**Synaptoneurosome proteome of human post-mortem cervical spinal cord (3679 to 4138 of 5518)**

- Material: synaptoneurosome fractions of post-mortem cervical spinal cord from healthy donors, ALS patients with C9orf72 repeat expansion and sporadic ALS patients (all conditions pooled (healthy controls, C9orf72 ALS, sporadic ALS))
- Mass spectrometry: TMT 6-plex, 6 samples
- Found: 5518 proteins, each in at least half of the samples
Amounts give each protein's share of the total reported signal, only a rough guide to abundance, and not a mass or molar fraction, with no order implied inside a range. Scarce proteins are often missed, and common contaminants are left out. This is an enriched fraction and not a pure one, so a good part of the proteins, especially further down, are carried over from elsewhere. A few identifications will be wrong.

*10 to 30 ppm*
gene	accession	known_location
AAMDC	Q9H7C9	cytoplasm
ABCA5	Q8WWZ7	Golgi and lysosome
ABCB6	Q9NP58	cell membrane and mitochondrion
ABCC3	O15438	basolateral cell membrane and basal cell membrane
ABLIM3	O94929	cytoplasm
ABRAXAS2	Q15018	cytoplasm and nucleus
ACAD11	Q709F0	peroxisome and mitochondrion
ACADL	P28330	mitochondrion
ACIN1	Q9UKV3	nucleus and nucleoplasm
ACTL6A	O96019	nucleus
ADAR	P55265	cytoplasm and nucleus
ADCYAP1	P18509	secreted
ADIRF	Q15847	nucleus
ADISSP	Q9GZN8	secreted
AEBP1	Q8IUX7	secreted and cytoplasm
AIFM3	Q96NN9	mitochondrion
ALDH1A3	P47895	cytoplasm
ALOX5AP	P20292	nucleus and endoplasmic reticulum
ALYREF	Q86V81	nucleus and cytoplasm
AMN1	Q8IY45	
ANAPC7	Q9UJX3	cytoplasm and cytoskeleton
ANKRD13A	Q8IZ07	cell membrane and late endosome
ANO8	Q9HCE9	cell membrane
ANTXR1	Q9H6X2	cell membrane and cell projection
APBA1	Q02410	cytoplasm and perinuclear region
APBA2	Q99767	
APC2	O95996	cytoplasm and cytoskeleton
ARFGAP3	Q9NP61	cytoplasm and Golgi
ARFIP1	P53367	Golgi
ARHGDIB	P52566	cytoplasm and cytosol
ARHGEF17	Q96PE2	
ARHGEF4	Q9NR80	cytoplasm and cell projection
ARHGEF40	Q8TER5	cytoplasm
ARMCX2	Q7L311	mitochondrion
ARPC1B	O15143	cytoplasm and cytoskeleton
ARVCF	O00192	cell junction and adherens junction
ASAP3	Q8TDY4	cytoplasm
ASB1	Q9Y576	cytoplasm
ASNS	P08243	
ASPSCR1	Q9BZE9	endomembrane system and endoplasmic reticulum
ASTN1	O14525	cell membrane and perikaryon
ATG5	Q9H1Y0	cytoplasm and preautophagosomal structure membrane
ATP2C1	P98194	Golgi
ATXN2L	Q8WWM7	membrane and cytoplasm
AUP1	Q9Y679	endoplasmic reticulum and lipid droplet
B3GLCT	Q6Y288	endoplasmic reticulum
BABAM2	Q9NXR7	cytoplasm and nucleus
BAG1	Q99933	nucleus and cytoplasm
BAIAP2L1	Q9UHR4	cytoplasm and cytoskeleton
BBS2	Q9BXC9	cell projection and cilium membrane
BIN3	Q9NQY0	cytoplasm and cytoskeleton
BLOC1S1	P78537	mitochondrion and cytoplasm
BORCS5	Q969J3	lysosome
BORCS7	Q96B45	lysosome
BSDC1	Q9NW68	
BUB3	O43684	nucleus and chromosome
C1orf43	Q9BWL3	membrane and Golgi
C2orf72	A6NCS6	
C2orf88	Q9BSF0	cell membrane
C6orf136	Q5SQH8	
CA5B	Q9Y2D0	mitochondrion
CALCOCO2	Q13137	cytoplasm and perinuclear region
CAMSAP1	Q5T5Y3	cytoplasm and cytoskeleton
CARD19	Q96LW7	nucleus and endoplasmic reticulum
CASTOR2	A6NHX0	cytoplasm and cytosol
CCDC13	Q8IYE1	cytoplasm and cytoskeleton
CCDC43	Q96MW1	
CCDC85A	Q96PX6	cell junction and adherens junction
CCNY	Q8ND76	cell membrane and nucleus
CD55	P08174	cell membrane and secreted
CD58	P19256	cell membrane
CDC123	O75794	cytoplasm
CDC27	P30260	nucleus and cytoplasm
CDH6	P55285	cell membrane
CDIPT	O14735	endoplasmic reticulum and cell membrane
CDK16	Q00536	cytoplasm and cytoplasmic vesicle
CDK4	P11802	cytoplasm and nucleus
CEP97	Q8IW35	cytoplasm and cytoskeleton
CHADL	Q6NUI6	secreted and extracellular space
CHI3L1	P36222	secreted and extracellular space
CHM	P24386	cytoplasm and cytosol
CHMP7	Q8WUX9	cytoplasm and nucleus
CLCN6	P51797	late endosome membrane
CLN8	Q9UBY8	endoplasmic reticulum
CLNS1A	P54105	cytoplasm and cytosol
CLUH	O75153	cytoplasm and cytoplasmic granule
CMTM6	Q9NX76	cell membrane and early endosome membrane
COA1	Q9GZY4	mitochondrion
COA6	Q5JTJ3	mitochondrion
COL18A1	P39060	secreted and extracellular space
COX20	Q5RI15	mitochondrion
CPEB4	Q17RY0	cytoplasm and cell projection
CPOX	P36551	mitochondrion
CPT1C	Q8TCG5	cell projection and dendrite
CPTP	Q5TA50	cytoplasm and cytosol
CRBN	Q96SW2	cytoplasm and nucleus
CROCC	Q5TZA2	cytoplasm and cytoskeleton
CTDSP1	Q9GZU7	nucleus
CTSL	P07711	lysosome and apical cell membrane
CXADR	P78310	cell membrane and basolateral cell membrane
CYP7B1	O75881	endoplasmic reticulum and microsome membrane
CYTH1	Q15438	cell membrane and cytoplasm
DAB2IP	Q5VWQ8	cytoplasm and cell membrane
DCK	P27707	nucleus
DCTN5	Q9BTE1	cytoplasm and cytoskeleton
DEFA3/DEFA1	P59666	secreted
DERA	Q9Y315	cytoplasm and cytoplasmic granule
DGKH	Q86XP1	cytoplasm and cell membrane
DIDO1	Q9BTC0	cytoplasm and nucleus
DKC1	O60832	nucleus and nucleolus
DKK3	Q9UBP4	secreted
DMWD	Q09019	cytoplasm and nucleus
DNAAF5	Q86Y56	cytoplasm and dynein axonemal particle
DNAJC10	Q8IXB1	endoplasmic reticulum
DNAJC8	O75937	nucleus
DOCK11	Q5JSL3	
DYNLT1	P63172	Golgi and cytoplasm
ECSIT	Q9BQ95	cytoplasm and nucleus
EDC4	Q6P2E9	cytoplasm and p-body
EFR3A	Q14156	cell membrane and cytoplasm
EIF2AK4	Q9P2K8	cytoplasm
EIF3G	O75821	cytoplasm and nucleus
EIF4B	P23588	
EIF4G3	O43432	
ELMOD2	Q8IZ81	
EMB	Q6PCB8	cell membrane and synapse
EMILIN2	Q9BXX0	secreted and extracellular space
EML1	O00423	cytoplasm and perinuclear region
EPHA5	P54756	cell membrane and cell projection
EPS8L2	Q9H6S3	cytoplasm and cell projection
ERGIC1	Q969X5	endoplasmic reticulum and Golgi
ERGIC2	Q96RQ1	endoplasmic reticulum and Golgi
EVL	Q9UI08	cytoplasm and cytoskeleton
EXOC6	Q8TAG9	cytoplasm and perinuclear region
FABP1	P07148	cytoplasm
FAIM2	Q9BWQ8	cell membrane and membrane raft
FAM3C	Q92520	secreted and cytoplasmic vesicle
FAR1	Q8WVX9	peroxisome
FARS2	O95363	mitochondrion
FBLN1	P23142	secreted and extracellular space
FBXO3	Q9UK99	nucleus
FBXO41	Q8TF61	
FBXW11/BTRC	Q9UKB1	cytoplasm and nucleus
FCGRT	P55899	cell membrane and endosome membrane
FDX1	P10109	mitochondrion
FKBP5	Q13451	cytoplasm and nucleus
FMNL1	O95466	cytoplasm and cell membrane
FMO2	Q99518	microsome membrane and endoplasmic reticulum
FMR1	Q06787	cytoplasm and cytoplasmic ribonucleoprotein granule
FNDC3A	Q9Y2H6	Golgi
FOXRED1	Q96CU9	mitochondrion
FYCO1	Q9BQS8	cytoplasmic vesicle and autophagosome
G2E3	Q7L622	nucleus and nucleolus
G3BP2	Q9UN86	cytoplasm and stress granule
GDPGP1	Q6ZNW5	cytoplasm
GFUS	Q13630	
GGA3	Q9NZ52	Golgi and endosome membrane
GLDC	P23378	mitochondrion
GLS2	Q9UI32	mitochondrion
GNS	P15586	lysosome
GOLIM4	O00461	Golgi and endosome membrane
GPC4	O75487	cell membrane and secreted
GPC6	Q9Y625	cell membrane and secreted
GPR158	Q5T848	cell membrane and postsynaptic cell membrane
GPR89B/GPR89A	P0CG08	Golgi
GPSM2	P81274	cytoplasm and cell cortex
GRIA3	P42263	cell membrane and postsynaptic cell membrane
GRIA4	P48058	cell membrane and postsynaptic cell membrane
GRSF1	Q12849	mitochondrion and cytoplasm
GSPT2	Q8IYD1	cytoplasm
GTPBP10	A4D1E9	nucleus and nucleolus
GUCY1A2	P33402	cytoplasm
HACE1	Q8IYU2	Golgi and cytoplasm
HCLS1	P14317	membrane and cytoplasm
HID1	Q8IV36	cytoplasm and Golgi
HK2	P52789	mitochondrion and cytoplasm
HLA-B	P01889	cell membrane and endoplasmic reticulum
HLA-E	P13747	cell membrane and Golgi
HLCS	P50747	cytoplasm and mitochondrion
HM13	Q8TCT9	endoplasmic reticulum and membrane
HMGA1	P17096	nucleus and chromosome
HMOX1	P09601	endoplasmic reticulum
HNRNPF	P52597	nucleus and nucleoplasm
HNRNPH2	P55795	nucleus and nucleoplasm
HOMER1	Q86YM7	cytoplasm and postsynaptic density
HYPK	Q9NX55	nucleus and cytoplasm
IDE	P14735	cytoplasm and cytosol
IFT140	Q96RY7	cytoplasm and cytoskeleton
IFT25	Q9Y547	cell projection and cilium
IGF2R	P11717	Golgi and endosome membrane
IGLON5	A6NGN9	secreted
IKBKG	Q9Y6K9	cytoplasm and nucleus
IP6K1	Q92551	cytoplasm and nucleus
IRAG1	Q9Y6F6	cytoplasm and perinuclear region
JCHAIN	P01591	secreted
KCNMA1	Q12791	cell membrane
KDELR1/KDELR2	P24390	Golgi and cytoplasmic vesicle
KSR1	Q8IVT5	cytoplasm and membrane
LAMB2	P55268	secreted and extracellular space
LGALS9	O00182	cytoplasm and nucleus
LLGL2	Q6P1M3	cytoplasm
LPCAT4	Q643R3	endoplasmic reticulum
LPGAT1	Q92604	endoplasmic reticulum
LRATD2	Q96KN1	
LRIG1	Q96JA1	cell membrane
LRRC14	Q15048	cytoplasm
LRRC8B	Q6P9F7	cell membrane and endoplasmic reticulum
LSM1	O15116	cytoplasm and p-body
LSM8	O95777	nucleus
LYRM1	O43325	nucleus
LYRM7	Q5U5X0	mitochondrion
LYRM9	A8MSI8	
MACO1	Q8N5G2	nucleus and cell projection
MAN2A2	P49641	Golgi
MAP2K7	O14733	nucleus and cytoplasm
MAVS	Q7Z434	mitochondrion and peroxisome
MCAT	Q8IVS2	mitochondrion
MEMO1	Q9Y316	
MINDY2	Q8NBR6	
MIPEP	Q99797	mitochondrion
MLST8	Q9BVC4	lysosome and cytoplasm
MNDA	P41218	nucleus and cytoplasm
MOB2	Q70IA6	nucleus and cytoplasm
MOB3B	Q86TA1	
MPP3	Q13368	cell membrane and apical cell membrane
MRPL2	Q5T653	mitochondrion
MRPL20	Q9BYC9	mitochondrion
MRPL43	Q8N983	mitochondrion
MRPS11	P82912	mitochondrion
MRPS18B	Q9Y676	mitochondrion
MRPS2	Q9Y399	mitochondrion
MRPS23	Q9Y3D9	mitochondrion
MRPS28	Q9Y2Q9	mitochondrion
MRPS31	Q92665	mitochondrion
MRPS6	P82932	mitochondrion
MRRF	Q96E11	mitochondrion
MT-ND2	P03891	mitochondrion
MT1X	P80297	
MTFR1L	Q9H019	mitochondrion
MTPAP	Q9NVV4	cytoplasm and mitochondrion
MUL1	Q969V5	mitochondrion and peroxisome
MYADM	Q96S97	membrane
MYD88	Q99836	cytoplasm and nucleus
MYEF2	Q9P2K5	nucleus
MYO15A	Q9UKN7	cell projection and stereocilium
NAA10	P41227	cytoplasm and nucleus
NAT14	Q8WUY8	membrane
NAV1	Q8NEY1	cytoplasm and cytoskeleton
NDEL1	Q9GZM8	cytoplasm and cytoskeleton
NDUFAF5	Q5TEU4	mitochondrion
NDUFAF7	Q7L592	mitochondrion
NDUFB4	O95168	mitochondrion
NECAB1	Q8N987	cytoplasm
NIPA1	Q7RTP0	cell membrane and early endosome
NOS1AP	O75052	cell projection and filopodium
NOVA2	Q9UNW9	nucleus
NPL	Q9BXD5	cytoplasm
NRIP2	Q9BQI9	nucleus
NT5C1A	Q9BXI3	cytoplasm
NTRK3	Q16288	membrane
NUDCD1	Q96RS6	cytoplasm and nucleus
NUDT16L1	Q9BRJ7	nucleus
NUDT18	Q6ZVK8	
NUDT4/NUDT4B	Q9NZJ9	cytoplasm
NUP62	P37198	nucleus and nuclear pore complex
NUP85	Q9BW27	nucleus and nuclear pore complex
OBSL1	O75147	cytoplasm and cytoskeleton
OSBPL3	Q9H4L5	endoplasmic reticulum and cytoplasm
OSBPL9	Q96SU4	late endosome membrane and Golgi
OVCA2	Q8WZ82	
P2RY12	Q9H244	cell membrane
PALM3	A6NDB9	cytoplasm and cell membrane
PBDC1	Q9BVG4	
PCP4L1	A6NKN8	
PCYOX1L	Q8NBM8	secreted
PDCL3	Q9H2J4	cytoplasm and perinuclear region
PDE6D	O43924	cytoplasm and cytosol
PDIA2	Q13087	endoplasmic reticulum
PDK1	Q15118	mitochondrion
PDLIM1	O00151	cytoplasm and cytoskeleton
PEX3	P56589	peroxisome
PFAS	O15067	cytoplasm
PGAP1	Q75T13	endoplasmic reticulum
PGM5	Q15124	cell junction and adherens junction
PI4KB	Q9UBF8	endomembrane system and mitochondrion
PICK1	Q9NRD5	cytoplasm and perinuclear region
PIEZO1	Q92508	endoplasmic reticulum and cell membrane
PIGO	Q8TEQ8	endoplasmic reticulum
PLCB3	Q01970	cytoplasm and membrane
PLD3	Q8IV08	endoplasmic reticulum and lysosome
PLEKHA2	Q9HB19	cytoplasm and cell membrane
PLG	P00747	secreted
PNMA2	Q9UL42	nucleus and nucleolus
POGLUT1	Q8NBL1	endoplasmic reticulum
POLDIP2	Q9Y2S7	mitochondrion and nucleus
PON1	P27169	secreted and extracellular space
PPCS	Q9HAB8	
PPIP5K2	O43314	cytoplasm and cytosol
PPP1R12C	Q9BZL4	cytoplasm and cytoskeleton
PPP3CB	P16298	cytoplasm
PRKAA2	P54646	cytoplasm and nucleus
PRKAB1	Q9Y478	
PRKD1	Q15139	cytoplasm and cell membrane
PRMT2	P55345	cytoplasm and nucleus
PSMB2	P49721	cytoplasm and nucleus
PSMB9	P28065	cytoplasm and nucleus
PSPH	P78330	cytoplasm and cytosol
PTAR1	Q7Z6K3	
PTGS1	P23219	microsome membrane and endoplasmic reticulum
PTK7	Q13308	membrane and cell junction
PTN	P21246	secreted
PTP4A2	Q12974	cell membrane and early endosome
PTPN9	P43378	cytoplasm
PTS	Q03393	
PXN	P49023	cytoplasm and cytoskeleton
R3HCC1	Q9Y3T6	
RAB9B	Q9NP90	cell membrane and cytoplasmic vesicle
RABIF	P47224	
RABL2B/RABL2A	Q9UNT1	cytoplasm and cytoskeleton
RALY	Q9UKM9	nucleus
RANBP2	P49792	nucleus and nuclear pore complex
RANBP9	Q96S59	cytoplasm and nucleus
RAPGEF2	Q9Y4G8	cytoplasm and perinuclear region
RASGRF1	Q13972	
RASGRF2	O14827	cytoplasm and cell membrane
RBM25	P49756	nucleus and cytoplasm
RBM4B/RBM4	Q9BQ04	nucleus and nucleolus
RBP7	Q96R05	cytoplasm
RCBTB2	O95199	cytoplasmic vesicle and secretory vesicle
RELA	Q04206	nucleus and cytoplasm
RGL2	O15211	
RIMS1	Q86UR5	cell membrane and synapse
RINT1	Q6NUQ1	cytoplasm and endoplasmic reticulum
RIPK2	O43353	cytoplasm and cell membrane
RLBP1	P12271	cytoplasm
RLIG1	Q8N999	
RNASEL	Q05823	cytoplasm and mitochondrion
RNF11	Q9Y3C5	early endosome and recycling endosome
RNF13	O43567	endoplasmic reticulum and late endosome membrane
RNF141	Q8WVD5	membrane
ROBO2	Q9HCK4	membrane
RPS28	P62857	cytoplasm and cytosol
RSL1D1	O76021	nucleus and nucleolus
RTL8C	A6ZKI3	
RWDD1	Q9H446	
S1PR5	Q9H228	cell membrane
SASH1	O94885	cytoplasm
SAT2	Q96F10	cytoplasm
SCAI	Q8N9R8	membrane and nucleus
SCAMP3	O14828	membrane
SCAMP4	Q969E2	membrane
SCRG1	O75711	secreted
SCRN2	Q96FV2	
SDF4	Q9BRK5	Golgi and cytoplasm
SEC24A	O95486	cytoplasmic vesicle and copii-coated vesicle membrane
SELENOF	O60613	endoplasmic reticulum
SEMA4D	Q92854	cell membrane
SERINC1	Q9NRX5	endoplasmic reticulum
SERINC5	Q86VE9	cell membrane and cytoplasm
SFT2D2	O95562	membrane
SHFL	Q9NUL5	cytoplasm and nucleus
SHOC2	Q9UQ13	cytoplasm and nucleus
SLAIN1	Q8ND83	cytoplasm and cytoskeleton
SLC12A4	Q9UP95	cell membrane
SLC15A2	Q16348	apical cell membrane and cytoplasmic vesicle
SLC17A6	Q9P2U8	cytoplasmic vesicle and secretory vesicle
SLC30A1	Q9Y6M5	cell membrane and basolateral cell membrane
SLC38A1	Q9H2H9	cell membrane
SLC6A17	Q9H1V8	cytoplasmic vesicle and secretory vesicle
SLC7A8	Q9UHI5	cell membrane and basolateral cell membrane
SMG5	Q9UPR3	cytoplasm and nucleus
SMPD1	P17405	lysosome and lipid droplet
SNAPIN	O95295	membrane and cytoplasm
SNRPA	P09012	nucleus
SNRPD3	P62318	cytoplasm and cytosol
SNU13	P55769	nucleus and nucleolus
SNX33	Q8WV41	cytoplasm and cytosol
SORBS2	O94875	cytoplasm and perinuclear region
SORBS3	O60504	cell junction and cytoplasm
SPAST	Q9UBP0	membrane and endoplasmic reticulum
SPATS2L	Q9NUQ6	cytoplasm and nucleus
SPG11	Q96JI7	cytoplasm and cytosol
SPHK2	Q9NRA0	cytoplasm and nucleus
SPHKAP	Q2M3C7	cytoplasm
SPOCK1	Q08629	secreted and extracellular space
SPOCK3	Q9BQ16	secreted and extracellular space
SPRED1	Q7Z699	cell membrane and membrane
SPRYD7	Q5W111	
SRP19	P09132	cytoplasm and nucleus
SRXN1	Q9BYN0	cytoplasm
STAT2	P52630	cytoplasm and nucleus
STIM2	Q9P246	endoplasmic reticulum
STK10	O94804	cell membrane
STK25	O00506	cytoplasm and Golgi
STRIP1	Q5VSL9	cytoplasm
STRN4	Q9NRL3	cytoplasm
SUMF2	Q8NBJ7	endoplasmic reticulum
SURF4	O15260	endoplasmic reticulum and Golgi
SV2B	Q7L1I2	cytoplasmic vesicle and secretory vesicle
SYT6	Q5T7P8	cytoplasmic vesicle and secretory vesicle
SYVN1	Q86TM6	endoplasmic reticulum
TAB1	Q15750	cytoplasm and cytosol
TBC1D7	Q9P0N9	lysosome and cytoplasmic vesicle
TECPR2	O15040	
TFCP2	Q12800	nucleus
THUMPD3	Q9BV44	cytoplasm
TIAL1	Q01085	nucleus and cytoplasm
TIMP2	P16035	secreted
TJAP1	Q5JTD0	Golgi and cell junction
TM7SF2	O76062	microsome membrane and endoplasmic reticulum
TMA7	Q9Y2S6	
TMCC2	O75069	endoplasmic reticulum
TMEM201	Q5SNT2	nucleus and cytoplasm
TMEM263	Q8WUH6	membrane
TMEM68	Q96MH6	endoplasmic reticulum
TMOD3	Q9NYL9	cytoplasm and cytoskeleton
TNS2	Q63HR2	cell junction and focal adhesion
TOMM34	Q15785	cytoplasm and mitochondrion
TOMM40L	Q969M1	mitochondrion
TP53RK	Q96S44	cytoplasm and nucleus
TPMT	P51580	cytoplasm
TRAF2	Q12933	cytoplasm
TRAPPC12	Q8WVT3	endoplasmic reticulum and nucleus
TRIM21	P19474	cytoplasm and cytoplasmic vesicle
TRIM28	Q13263	nucleus
TRIM46	Q7Z4K8	cell projection and axon
TRIM56	Q9BRZ2	cytoplasm
TRPM4	Q8TD43	cell membrane and endoplasmic reticulum
TSPAN7	P41732	membrane
TTBK1	Q5TCY1	cytoplasm
TTC21B	Q7Z4L5	cytoplasm and cytoskeleton
TTC27	Q6P3X3	
TTC39B	Q5VTQ0	
TTC8	Q8TAM2	cytoplasm and cytoskeleton
TTL	Q8NG68	
TYMP	P19971	
UBASH3B	Q8TF42	cytoplasm and nucleus
UBE2G1	P62253	
UBE2Z	Q9H832	cytoplasm and nucleus
UBE4B	O95155	cytoplasm and nucleus
UBXN4	Q92575	endoplasmic reticulum and nucleus
UNC119B	A6NIH7	cell projection and cilium
UNC5C	O95185	cell membrane and cell surface
URM1	Q9BTM9	cytoplasm
USP11	P51784	nucleus and cytoplasm
USP15	Q9Y4E8	cytoplasm and nucleus
VAMP5	O95183	cell membrane and endomembrane system
VPS26C	O14972	endosome
VPS37A	Q8NEZ2	late endosome membrane and nucleus
VSIR	Q9H7M9	cell membrane
VTI1B	Q9UEU0	early endosome membrane and late endosome membrane
WASF1	Q92558	cytoplasm and cytoskeleton
WDR54	Q9H977	vesicle and cytoplasm
WDR82	Q6UXN9	nucleus and chromosome
WWP1	Q9H0M0	cytoplasm and cell membrane
WWP2	O00308	nucleus
XPO5	Q9HAV4	nucleus and cytoplasm
ZC3H15	Q8WU90	cytoplasm and nucleus
ZFPL1	O95159	Golgi
ZYG11B	Q9C0D3	cytoplasm